== Pseudomonas putida PP_4857 – Uncharacterized protein YhjG [Q88DG8] ==

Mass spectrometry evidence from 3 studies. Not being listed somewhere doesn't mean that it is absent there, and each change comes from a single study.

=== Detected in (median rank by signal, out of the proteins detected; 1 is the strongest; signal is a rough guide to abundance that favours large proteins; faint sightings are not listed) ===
cultured cells	no. 1100 of 1800 (3 studies, 1000 to 1200)

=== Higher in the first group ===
Pseudomonas putida KT2440 engineered strain 2595 | 48 h vs 8 h in deepwell plates | 1.7× (n=3)
Pseudomonas putida KT2440 engineered strain 2595 | 48 h vs 8 h in tubes | 2.4× (n=3)